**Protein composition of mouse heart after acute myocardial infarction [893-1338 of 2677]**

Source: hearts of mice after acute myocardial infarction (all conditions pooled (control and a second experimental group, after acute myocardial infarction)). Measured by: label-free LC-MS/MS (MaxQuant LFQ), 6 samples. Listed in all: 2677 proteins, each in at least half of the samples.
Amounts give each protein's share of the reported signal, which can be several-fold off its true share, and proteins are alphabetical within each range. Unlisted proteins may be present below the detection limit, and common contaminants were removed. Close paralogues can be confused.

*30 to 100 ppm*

| Gene | Protein name |
| --- | --- |
| Acaa1a/Acaa1b | 3-ketoacyl-CoA thiolase A, peroxisomal |
| Adh5 | Alcohol dehydrogenase class-3 |
| Adhfe1 | Hydroxyacid-oxoacid transhydrogenase, mitochondrial |
| Adk | Adenosine kinase |
| Agk | Acylglycerol kinase, mitochondrial |
| Ahcy | Adenosylhomocysteinase |
| Ank1 | Ankyrin-1 |
| Anp32a | Acidic leucine-rich nuclear phosphoprotein 32 family member A |
| Ap2a2 | AP-2 complex subunit alpha-2 |
| Ap2b1 | AP-2 complex subunit beta |
| Apobec2 | C->U-editing enzyme APOBEC-2 |
| Arl6ip5 | PRA1 family protein 3 |
| Arpc3 | Actin-related protein 2/3 complex subunit 3 |
| Atad5 | ATPase family AAA domain-containing protein 5 |
| Atp6v1a | V-type proton ATPase catalytic subunit A |
| C8b | Complement component C8 beta chain |
| Cald1 | Caldesmon 1 |
| Cand2 | Cullin-associated NEDD8-dissociated protein 2 |
| Capns1 | Calpain small subunit 1 |
| Capza1 | F-actin-capping protein subunit alpha-1 |
| Cast | Calpastatin |
| Cav3 | Caveolin-3 |
| Cbr1 | Carbonyl reductase [NADPH] 1 |
| Ccdc90b | Coiled-coil domain-containing protein 90B, mitochondrial |
| Cfd | Complement factor D |
| Chchd2 | Coiled-coil-helix-coiled-coil-helix domain-containing protein 2 |
| Comt | Catechol O-methyltransferase |
| Copb1 | Coatomer subunit beta |
| Copb2 | Coatomer subunit beta' |
| Coro1c | Coronin-1C |
| Cox17 | Cytochrome c oxidase copper chaperone |
| Csrp1 | Cysteine and glycine-rich protein 1 |
| Ctnna3 | Catenin alpha-3 |
| Ctnnb1 | Catenin beta-1 |
| Dcn | Decorin |
| Dctn2 | Dynactin subunit 2 |
| Ddost | Dolichyl-diphosphooligosaccharide--protein glycosyltransferase 48 kDa subunit |
| Ddt | D-dopachrome decarboxylase |
| Dnajb4 | DnaJ homolog subfamily B member 4 |
| Dnajc11 | DnaJ homolog subfamily C member 11 |
| Dnm2 | Dynamin-2 |
| Dync1i2 | Cytoplasmic dynein 1 intermediate chain 2 |
| Dync1li1 | Cytoplasmic dynein 1 light intermediate chain 1 |
| Dynll2 | Dynein light chain 2, cytoplasmic |
| Eif2s1 | Eukaryotic translation initiation factor 2 subunit 1 |
| Eif3b | Eukaryotic translation initiation factor 3 subunit B |
| Eif3c | Eukaryotic translation initiation factor 3 subunit C |
| Eif3e | Eukaryotic translation initiation factor 3 subunit E |
| Eif3f | Eukaryotic translation initiation factor 3 subunit F |
| Eif3i | Eukaryotic translation initiation factor 3 subunit I |
| Eif3l | Eukaryotic translation initiation factor 3 subunit L |
| Eif4h | Eukaryotic translation initiation factor 4H |
| Elmo1 | Engulfment and cell motility protein 1 |
| Eloc | Elongin-C |
| Endog | Endonuclease G, mitochondrial |
| Ephx1 | Epoxide hydrolase 1 |
| Erp44 | Endoplasmic reticulum resident protein 44 |
| Esyt1 | Extended synaptotagmin-1 |
| F13b | Coagulation factor XIII B chain |
| Fahd1 | Oxaloacetate tautomerase FAHD1, mitochondrial |
| Fam210a | Protein FAM210A |
| Fbln1 | Fibulin-1 |
| Fkbp3 | Peptidyl-prolyl cis-trans isomerase FKBP3 |
| Flot1 | Flotillin-1 |
| Fus | RNA-binding protein FUS |
| Fxr1 | RNA-binding protein FXR1 |
| G3bp1 | Ras GTPase-activating protein-binding protein 1 |
| G6pdx | Glucose-6-phosphate 1-dehydrogenase X |
| Gbp5 | Guanylate-binding protein 5 |
| Gcnt7 | Probable beta-1,3-galactosyl-O-glycosyl-glycoprotein beta-1,6-N-acetylglucosaminyltransferase 7 |
| Gk | Glycerol kinase |
| Glg1 | Golgi apparatus protein 1 |
| Gnas | Guanine nucleotide-binding protein G(s) subunit alpha isoforms XLas |
| Gnb1 | Guanine nucleotide-binding protein G(I)/G(S)/G(T) subunit beta-1 |
| Gspt1 | Eukaryotic peptide chain release factor GTP-binding subunit ERF3A |
| Gsr | Glutathione reductase, mitochondrial |
| Gys1 | Glycogen [starch] synthase, muscle |
| Hnrnpa0 | Heterogeneous nuclear ribonucleoprotein A0 |
| Hnrnpc | Heterogeneous nuclear ribonucleoproteins C1/C2 |
| Hspa1b/Hspa1a | Heat shock 70 kDa protein 1B |
| Hspb2 | Heat shock protein beta-2 |
| Iba57 | Iron-sulfur cluster assembly factor IBA57, mitochondrial |
| Idh1 | Isocitrate dehydrogenase [NADP] cytoplasmic |
| Ighg1 | Ig gamma-1 chain C region, membrane-bound form |
| Igkv5-39 | Ig-like domain-containing protein |
| Ipo5 | Importin-5 |
| Itgam | Integrin alpha-M |
| Itgb2 | Integrin beta-2 |
| Lcn2 | Neutrophil gelatinase-associated lipocalin |
| Lman1 | Protein ERGIC-53 |
| Lnpep | Leucyl-cystinyl aminopeptidase |
| Lpp | Lipoma-preferred partner homolog |
| Lum | Lumican |
| Macroh2a1 | Core histone macro-H2A.1 |
| Mecr | Enoyl-[acyl-carrier-protein] reductase, mitochondrial |
| Mfn1 | Mitofusin-1 |
| Mgll | Monoglyceride lipase |
| Mrpl12 | Large ribosomal subunit protein bL12m |
| Msra | Mitochondrial peptide methionine sulfoxide reductase |
| Mt1 | Metallothionein-1 |
| Mt2 | Metallothionein-2 |
| Mtpn | Myotrophin |
| Myadm | Myeloid-associated differentiation marker |
| Myh11 | Myosin-11 |
| Myl1 | Myosin light chain 1/3, skeletal muscle isoform |
| Nap1l1 | Nucleosome assembly protein 1-like 1 |
| Nap1l4 | Nucleosome assembly protein 1-like 4 |
| Ndufaf3 | NADH dehydrogenase [ubiquinone] 1 alpha subcomplex assembly factor 3 |
| Nedd4 | E3 ubiquitin-protein ligase NEDD4 |
| Nes | Nestin |
| Nexn | Nexilin |
| Nfu1 | NFU1 iron-sulfur cluster scaffold homolog, mitochondrial |
| Nit2 | Omega-amidase NIT2 |
| Nono | Non-POU domain-containing octamer-binding protein |
| Nucb1 | Nucleobindin-1 |
| Ociad1 | OCIA domain-containing protein 1 |
| Otub1 | Ubiquitin thioesterase OTUB1 |
| Oxsm | 3-oxoacyl-[acyl-carrier-protein] synthase, mitochondrial |
| Pa2g4 | Proliferation-associated protein 2G4 |
| Pacsin3 | Protein kinase C and casein kinase II substrate protein 3 |
| Perm1 | PGC-1 and ERR-induced regulator in muscle protein 1 |
| Pf4 | Platelet factor 4 |
| Pgls | 6-phosphogluconolactonase |
| Picalm | Phosphatidylinositol-binding clathrin assembly protein |
| Plpbp | Pyridoxal phosphate homeostasis protein |
| Por | NADPH--cytochrome P450 reductase |
| Ppa1 | Inorganic pyrophosphatase |
| Ppp1r12b | Protein phosphatase 1 regulatory subunit 12B |
| Prdx4 | Peroxiredoxin-4 |
| Prkar2a | cAMP-dependent protein kinase type II-alpha regulatory subunit |
| Psma2 | Proteasome subunit alpha type-2 |
| Psma3 | Proteasome subunit alpha type-3 |
| Psma5 | Proteasome subunit alpha type-5 |
| Psma6 | Proteasome subunit alpha type-6 |
| Psmc6 | 26S proteasome regulatory subunit 10B |
| Psmd13 | 26S proteasome non-ATPase regulatory subunit 13 |
| Psmd14 | 26S proteasome non-ATPase regulatory subunit 14 |
| Psmd3 | 26S proteasome non-ATPase regulatory subunit 3 |
| Psmd6 | 26S proteasome non-ATPase regulatory subunit 6 |
| Psmd7 | 26S proteasome non-ATPase regulatory subunit 7 |
| Ptbp1 | Polypyrimidine tract-binding protein 1 |
| Ptges3 | Prostaglandin E synthase 3 |
| Pxdn | Peroxidasin homolog |
| Rab14 | Ras-related protein Rab-14 |
| Rab1b | Ras-related protein Rab-1B |
| Rab2a/Rab2b | Ras-related protein Rab-2A |
| Rab5b | Ras-related protein Rab-5B |
| Rab6a/Rab6b | Ras-related protein Rab-6A |
| Rars1 | Arginine--tRNA ligase, cytoplasmic |
| Rbbp7 | Histone-binding protein RBBP7 |
| Rmdn1 | Regulator of microtubule dynamics protein 1 |
| Romo1 | Reactive oxygen species modulator 1 |
| Rpl29 | Large ribosomal subunit protein eL29 |
| Rpl35 | Large ribosomal subunit protein uL29 |
| Rpl38 | Large ribosomal subunit protein eL38 |
| Rps15a | Small ribosomal subunit protein uS8 |
| Rps24 | Small ribosomal subunit protein eS24 |
| Rps25 | Small ribosomal subunit protein eS25 |
| Rps28 | Small ribosomal subunit protein eS28 |
| Rsu1 | Ras suppressor protein 1 |
| Sccpdh | Saccharopine dehydrogenase-like oxidoreductase |
| Sec31a | Protein transport protein Sec31A |
| Septin2 | Septin-2 |
| Septin7 | Septin-7 |
| Serpinb1a | Leukocyte elastase inhibitor A |
| Sgcb | Beta-sarcoglycan |
| Sgcd | Delta-sarcoglycan |
| Snta1 | Alpha-1-syntrophin |
| Sqor | Sulfide:quinone oxidoreductase, mitochondrial |
| Srsf2 | Serine/arginine-rich splicing factor 2 |
| Ssbp1 | Single-stranded DNA-binding protein, mitochondrial |
| Stom | Stomatin |
| Synpo2 | Synaptopodin-2 |
| Tagln | Transgelin |
| Tardbp | TAR DNA-binding protein 43 |
| Tbl2 | Transducin beta-like protein 2 |
| Tecr | Very-long-chain enoyl-CoA reductase |
| Tfam | Transcription factor A, mitochondrial |
| Timm10 | Mitochondrial import inner membrane translocase subunit Tim10 |
| Timm13 | Mitochondrial import inner membrane translocase subunit Tim13 |
| Tomm70 | Mitochondrial import receptor subunit TOM70 |
| Tubb6 | Tubulin beta-6 chain |
| Twf2 | Twinfilin-2 |
| Txlnb | Beta-taxilin |
| Txnl1 | Thioredoxin-like protein 1 |
| Ube2l3 | Ubiquitin-conjugating enzyme E2 L3 |
| Ube2n | Ubiquitin-conjugating enzyme E2 N |
| Ugdh | UDP-glucose 6-dehydrogenase |
| Usp5 | Ubiquitin carboxyl-terminal hydrolase 5 |
| Vars1 | Valine--tRNA ligase |
| Xdh | Xanthine dehydrogenase/oxidase |
| Zyx | Zyxin |

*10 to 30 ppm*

| Gene | Name |
| --- | --- |
| Aars1 | Alanine--tRNA ligase, cytoplasmic |
| Abcb7 | Iron-sulfur clusters transporter ABCB7, mitochondrial |
| Abcd3 | ATP-binding cassette sub-family D member 3 |
| Abce1 | ATP-binding cassette sub-family E member 1 |
| Abhd10 | Palmitoyl-protein thioesterase ABHD10, mitochondrial |
| Acot7 | Cytosolic acyl coenzyme A thioester hydrolase |
| Acsf3 | Malonate--CoA ligase ACSF3, mitochondrial |
| Acta1 | Actin, alpha skeletal muscle |
| Actr1a | Alpha-centractin |
| Adsl | Adenylosuccinate lyase |
| Afg2a/Katnal2 | ATPase family gene 2 protein homolog A |
| Agpat3 | 1-acyl-sn-glycerol-3-phosphate acyltransferase gamma |
| Aimp1 | Aminoacyl tRNA synthase complex-interacting multifunctional protein 1 |
| Akr1a1 | Aldo-keto reductase family 1 member A1 |
| Aldh1a1/Aldh1a7 | Aldehyde dehydrogenase 1A1 |
| Anp32b | Acidic leucine-rich nuclear phosphoprotein 32 family member B |
| Apmap | Adipocyte plasma membrane-associated protein |
| Apoc4 | Apolipoprotein C-IV |
| Apon | Apolipoprotein N |
| Aprt | Adenine phosphoribosyltransferase |
| Aqp1 | Aquaporin-1 |
| Arcn1 | Coatomer subunit delta |
| Arl8b | ADP-ribosylation factor-like protein 8B |
| Arpc5 | Actin-related protein 2/3 complex subunit 5 |
| Asph | Aspartyl/asparaginyl beta-hydroxylase |
| Atox1 | Copper transport protein ATOX1 |
| Atp6v1b2/Atp6v1b1 | V-type proton ATPase subunit B, brain isoform |
| Atpaf1 | ATP synthase mitochondrial F1 complex assembly factor 1 |
| Banf1 | Barrier-to-autointegration factor |
| Bcam | Basal cell adhesion molecule |
| Bcs1l | Mitochondrial chaperone BCS1 |
| Bpgm | Bisphosphoglycerate mutase |
| Btf3 | Transcription factor BTF3 |
| C8a | Complement component C8 alpha chain |
| Cacna2d1 | Voltage-dependent calcium channel subunit alpha-2/delta-1 |
| Cand1 | Cullin-associated NEDD8-dissociated protein 1 |
| Caprin1 | Caprin-1 |
| Cav2 | Caveolin-2 |
| Cbx3 | Chromobox protein homolog 3 |
| Cd151 | CD151 antigen |
| Cd81 | CD81 antigen |
| Chchd10 | Coiled-coil-helix-coiled-coil-helix domain-containing 10 |
| Clpp | ATP-dependent Clp protease proteolytic subunit, mitochondrial |
| Cluh | Clustered mitochondria protein homolog |
| Cmpk1 | UMP-CMP kinase |
| Cnbp | CCHC-type zinc finger nucleic acid binding protein |
| Cntrl | Centriolin |
| Copg1 | Coatomer subunit gamma-1 |
| Cops4 | COP9 signalosome complex subunit 4 |
| Coro1b | Coronin-1B |
| Cpn2 | Carboxypeptidase N subunit 2 |
| Cpne1 | Copine-1 |
| Cpne3 | Copine-3 |
| Cpt1a | Carnitine O-palmitoyltransferase 1, liver isoform |
| Cstb | Cystatin-B |
| Ctbp1 | C-terminal-binding protein 1 |
| Ctps1 | CTP synthase 1 |
| Ddb1 | DNA damage-binding protein 1 |
| Dhodh | Dihydroorotate dehydrogenase (quinone), mitochondrial |
| Dnaja4 | DnaJ homolog subfamily A member 4 |
| Dsg2 | Desmoglein-2 |
| Dusp3 | Dual specificity protein phosphatase 3 |
| Echdc2 | Enoyl-CoA hydratase domain-containing protein 2, mitochondrial |
| Echdc3 | Enoyl-CoA hydratase domain-containing protein 3, mitochondrial |
| Eea1 | Early endosome antigen 1 |
| Egfr | Epidermal growth factor receptor |
| Eif1 | Eukaryotic translation initiation factor 1 |
| Eif2s3x | Eukaryotic translation initiation factor 2 subunit 3, X-linked |
| Eif3g | Eukaryotic translation initiation factor 3 subunit G |
| Eif3h | Eukaryotic translation initiation factor 3 subunit H |
| Eif4a3 | Eukaryotic initiation factor 4A-III |
| Eif4e | Eukaryotic translation initiation factor 4E |
| Elane | Neutrophil elastase |
| Elob | Elongin-B |
| Epb41 | Protein 4.1 |
| Erh | Enhancer of rudimentary homolog |
| Fblim1 | Filamin-binding LIM protein 1 |
| Fis1 | Mitochondrial fission 1 protein |
| Fkbp4 | Peptidyl-prolyl cis-trans isomerase FKBP4 |
| Fth1 | Ferritin heavy chain |
| Fubp1 | Far upstream element-binding protein 1 |
| Fxn | Frataxin, mitochondrial |
| Gars1 | Glycine--tRNA ligase |
| Gdi1 | Rab GDP dissociation inhibitor alpha |
| Gfm2 | Ribosome-releasing factor 2, mitochondrial |
| Glo1 | Lactoylglutathione lyase |
| Glrx | Glutaredoxin-1 |
| Gm8251 | Predicted gene 8251 |
| Gmpr | GMP reductase 1 |
| Gpd2 | Glycerol-3-phosphate dehydrogenase, mitochondrial |
| Grb2 | Growth factor receptor-bound protein 2 |
| Grhpr | Glyoxylate reductase/hydroxypyruvate reductase |
| Gsta4 | Glutathione S-transferase A4 |
| Gstz1 | Maleylacetoacetate isomerase |
| Hagh | Hydroxyacylglutathione hydrolase, mitochondrial |
| Hdgf | Hepatoma-derived growth factor |
| Higd1a | HIG1 domain family member 1A, mitochondrial |
| Hmga1 | High mobility group protein HMG-I/HMG-Y |
| Hmox1 | Heme oxygenase 1 |
| Hmox2 | Heme oxygenase 2 |
| Hp1bp3 | Heterochromatin protein 1-binding protein 3 |
| Hspa12b | Heat shock 70 kDa protein 12B |
| Iars1 | Isoleucine--tRNA ligase, cytoplasmic |
| Igf2r | Cation-independent mannose-6-phosphate receptor |
| Ighv1-31 | Ig-like domain-containing protein |
| Inhca | Inhibitor of carbonic anhydrase |
| Isca2 | Iron-sulfur cluster assembly 2 homolog, mitochondrial |
| Itga5 | Integrin alpha-5 |
| Itga6 | Integrin alpha-6 |
| Kars1 | Lysine--tRNA ligase |
| Lasp1 | LIM and SH3 domain protein 1 |
| Lbp | Lipopolysaccharide-binding protein |
| Lgmn | Legumain |
| Lman2 | Vesicular integral-membrane protein VIP36 |
| Lmcd1 | LIM and cysteine-rich domains protein 1 |
| Lmo7 | LIM domain only 7 |
| Lmod2 | Leiomodin-2 |
| Lrp1 | Prolow-density lipoprotein receptor-related protein 1 |
| Lrpap1 | Alpha-2-macroglobulin receptor-associated protein |
| Lrrc59 | Leucine-rich repeat-containing protein 59 |
| Lyz2/Lyz1 | Lysozyme C-2 |
| Manf | Mesencephalic astrocyte-derived neurotrophic factor |
| Map3k20 | Mitogen-activated protein kinase kinase kinase 20 |
| Mapre1 | Microtubule-associated protein RP/EB family member 1 |
| Mapre2 | Microtubule-associated protein RP/EB family member 2 |
| Marcks | Myristoylated alanine-rich C-kinase substrate |
| Mavs | Mitochondrial antiviral-signaling protein |
| Mcam | Cell surface glycoprotein MUC18 |
| Mcee | Methylmalonyl-CoA epimerase, mitochondrial |
| Mfge8 | Lactadherin |
| MGI:1926059 | Uncharacterized protein C16orf96 homolog |
| Mrrf | Ribosome-recycling factor, mitochondrial |
| Mtarc2 | Mitochondrial amidoxime reducing component 2 |
| Mtatp6 | ATP synthase F(0) complex subunit a |
| Mtch1 | Mitochondrial carrier homolog 1 |
| Mtx1 | Metaxin-1 |
| Myh10 | Myosin-10 |
| Myo18a | Unconventional myosin-XVIIIa |
| Myot | Myotilin |
| Naa15 | N-alpha-acetyltransferase 15, NatA auxiliary subunit |
| Naga | Alpha-N-acetylgalactosaminidase |
| Nampt | Nicotinamide phosphoribosyltransferase |
| Napa | Alpha-soluble NSF attachment protein |
| Naxd | ATP-dependent (S)-NAD(P)H-hydrate dehydratase |
| Ndufaf2 | NADH dehydrogenase [ubiquinone] 1 alpha subcomplex assembly factor 2 |
| Nit1 | Deaminated glutathione amidase |
| Nlrx1 | NLR family member X1 |
| Nmnat3 | Nicotinamide/nicotinic acid mononucleotide adenylyltransferase 3 |
| Npepps | Puromycin-sensitive aminopeptidase |
| Nqo1 | NAD(P)H dehydrogenase [quinone] 1 |
| Nsfl1c | NSFL1 cofactor p47 |
| Nudt8 | Mitochondrial coenzyme A diphosphatase NUDT8 |
| Nutf2 | Nuclear transport factor 2 |
| Ola1 | Obg-like ATPase 1 |
| Opa3 | Optic atrophy 3 protein homolog |
| Osbpl8 | Oxysterol-binding protein-related protein 8 |
| Ostf1 | Osteoclast-stimulating factor 1 |
| P4ha1 | Prolyl 4-hydroxylase subunit alpha-1 |
| Pcmt1 | Protein-L-isoaspartate(D-aspartate) O-methyltransferase |
| Pcna | Proliferating cell nuclear antigen |
| Pcolce | Procollagen C-endopeptidase enhancer 1 |
| Pecam1 | Platelet endothelial cell adhesion molecule |
| Pgm5 | Phosphoglucomutase-like protein 5 |
| Pi4ka | Phosphatidylinositol 4-kinase alpha |
| Plek | Pleckstrin |
| Pls3 | Plastin-3 |
| Poldip2 | Polymerase delta-interacting protein 2 |
| Pon1 | Serum paraoxonase/arylesterase 1 |
| Ppp1ca | Serine/threonine-protein phosphatase PP1-alpha catalytic subunit |
| Ppp2r2a | Serine/threonine-protein phosphatase 2A 55 kDa regulatory subunit B alpha isoform |
| Prkcsh | Glucosidase 2 subunit beta |
| Prkdc | DNA-dependent protein kinase catalytic subunit |
| Prpf19 | Pre-mRNA-processing factor 19 |
| Prpf8 | Pre-mRNA-processing-splicing factor 8 |
| Psmb3 | Proteasome subunit beta type-3 |
| Psmb4 | Proteasome subunit beta type-4 |
| Psmb6 | Proteasome subunit beta type-6 |
| Psmb7 | Proteasome subunit beta type-7 |
| Psmd12 | 26S proteasome non-ATPase regulatory subunit 12 |
| Psmd4 | 26S proteasome non-ATPase regulatory subunit 4 |
| Psme2 | Proteasome activator complex subunit 2 |
| Ptms | Parathymosin |
| Qars1 | Glutamine--tRNA ligase |
| Qsox1 | Sulfhydryl oxidase 1 |
| Rab10 | Ras-related protein Rab-10 |
| Rab18 | Ras-related protein Rab-18 |
| Rad23b | UV excision repair protein RAD23 homolog B |
| Ranbp1 | Ran-specific GTPase-activating protein |
| Rbmxl1 | RNA binding motif protein, X-linked-like-1 |
| Rcn3 | Reticulocalbin-3 |
| Rnase4 | Ribonuclease 4 |
| Rpl13a | Large ribosomal subunit protein uL13 |
| Rps21 | Small ribosomal subunit protein eS21 |
| Rps29 | Small ribosomal subunit protein uS14 |
| Rras2 | Ras-related protein R-Ras2 |
| Rtn3 | Reticulon-3 |
| RTRAF | RNA transcription, translation and transport factor protein |
| Sacm1l | Phosphatidylinositol-3-phosphatase SAC1 |
| Samhd1 | Deoxynucleoside triphosphate triphosphohydrolase SAMHD1 |
| Sar1b | Small COPII coat GTPase SAR1B |
| Sars1 | Serine--tRNA ligase, cytoplasmic |
| Sec22b | Vesicle-trafficking protein SEC22b |
| Sec23a | Protein transport protein Sec23A |
| Septin11 | Septin-11 |
| Septin9 | Septin-9 |
| Serpinb6b | SERPIN domain-containing protein |
| Serpinf1 | Pigment epithelium-derived factor |
| Set | Protein SET |
| Sgcg | Gamma-sarcoglycan |
| Sh3bgr | SH3 domain-binding glutamic acid-rich protein |
| Slc12a7 | Solute carrier family 12 member 7 |
| Slc27a1 | Long-chain fatty acid transport protein 1 |
| Slc2a4 | Solute carrier family 2, facilitated glucose transporter member 4 |
| Smpx | Small muscular protein |
| Snrnp200 | U5 small nuclear ribonucleoprotein 200 kDa helicase |
| Snrpd1 | Small nuclear ribonucleoprotein Sm D1 |
| Snrpd3 | Small nuclear ribonucleoprotein Sm D3 |
| Sparc | SPARC |
| Spryd4 | SPRY domain-containing protein 4 |
| Sri | Sorcin |
| Srsf1 | Serine/arginine-rich splicing factor 1 |
| Stat3 | Signal transducer and activator of transcription 3 |
| Strap | Serine-threonine kinase receptor-associated protein |
| Stt3a | Dolichyl-diphosphooligosaccharide--protein glycosyltransferase subunit STT3A |
| Suox | Sulfite oxidase, mitochondrial |
| Surf4 | Surfeit locus protein 4 |
| Svil | Supervillin |
| Synpo | Synaptopodin |
| Timm8a1 | Mitochondrial import inner membrane translocase subunit Tim8 A |
| Tinagl1 | Tubulointerstitial nephritis antigen-like |
| Tmed2 | Transmembrane emp24 domain-containing protein 2 |
| Tmed7 | GOLD domain-containing protein |
| Tmem38a | Trimeric intracellular cation channel type A |
| Tmem43 | Transmembrane protein 43 |
| Tmem65 | Transmembrane protein 65 |
| Tom1 | Target of Myb1 membrane trafficking protein |
| Tomm22 | Mitochondrial import receptor subunit TOM22 homolog |
| Tpd52l2 | Tumor protein D54 |
| Tpm3 | Tropomyosin alpha-3 chain |
| Tpp2 | Tripeptidyl-peptidase 2 |
| Tuba8 | Tubulin alpha-8 chain |
| Txndc5 | Thioredoxin domain-containing protein 5 |
| Ube2v1/Ube2v2 | Ubiquitin-conjugating enzyme E2 variant 1 |
| Uchl3/Uchl4 | Ubiquitin carboxyl-terminal hydrolase isozyme L3 |
| Uggt1 | UDP-glucose:glycoprotein glucosyltransferase 1 |
| Unc45b | Protein unc-45 homolog B |
| Uso1 | General vesicular transport factor p115 |
| Vamp3/Vamp2 | Vesicle-associated membrane protein 3 |
| Vasp | Vasodilator-stimulated phosphoprotein |
| Vat1 | Synaptic vesicle membrane protein VAT-1 homolog |
| Vta1 | Vacuolar protein sorting-associated protein VTA1 homolog |
| Vwa1 | von Willebrand factor A domain-containing protein 1 |
| Vwa5a | von Willebrand factor A domain-containing protein 5A |
| Zc3h6 | Zinc finger CCCH domain-containing protein 6 |